## sod-2 Superoxide dismutase [Mn] 1, mitochondrial, Caenorhabditis elegans

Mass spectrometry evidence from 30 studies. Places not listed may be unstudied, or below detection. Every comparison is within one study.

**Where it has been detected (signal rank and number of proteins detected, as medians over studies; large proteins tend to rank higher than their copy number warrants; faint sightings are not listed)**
• whole body; #550 of 4700 (9 studies, middle half 410 to 640)
• whole organism; #590 of 4100 (6 studies, 380 to 1700)
• whole animal; #630 of 4700 (4 studies, 470 to 2900)
• L4 larva; #590 of 3800 (2 studies, 550 to 620)
• dauer larva; #550 of 3100 (1 study)
• whole worm; #380 of 1400 (1 study)
• larva; #690 of 3300 (1 study)
• embryo; #560 of 1900 (1 study)
• gonad; #660 of 2500 (1 study)
• gravid adult; #820 of 3400 (1 study)
• intestine; #700 of 2100 (1 study)
• adult worm; #740 of 2100 (1 study)
• young adult; #1200 of 5200 (2 studies, 600 to 1900)

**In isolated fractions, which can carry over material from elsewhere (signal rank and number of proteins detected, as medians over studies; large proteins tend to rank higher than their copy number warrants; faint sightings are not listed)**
• whole-animal lysate, soluble fraction; #320 of 4000 (1 study)
• whole animal, insoluble fraction; #450 of 3900 (1 study)
• L4 larva, mitochondria; #850 of 5900 (1 study)
• whole-animal lysate, insoluble fraction; #770 of 2700 (1 study)

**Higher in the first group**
• added Sip1 vs no added chaperone — insoluble fraction of lysate from non-synchronized hsp-17 deletion Caenorhabditis elegans heated at 37 °C — 1.8-fold (n=4)
• day 5 vs day 1 of adulthood, wild type — whole adult C. elegans worms — 2.4-fold (n=4)
• day 15 vs day 1 of adulthood, wild type — whole adult C. elegans worms — 2.4-fold (n=4)

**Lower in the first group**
• day 6 vs day 0, wild type — insoluble protein aggregates from Caenorhabditis elegans — 2.4-fold (n=3)

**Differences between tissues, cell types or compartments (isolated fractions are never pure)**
• gonad vs intestine, tissue pooled from five worms — Caenorhabditis elegans — 1.7-fold lower (n=4)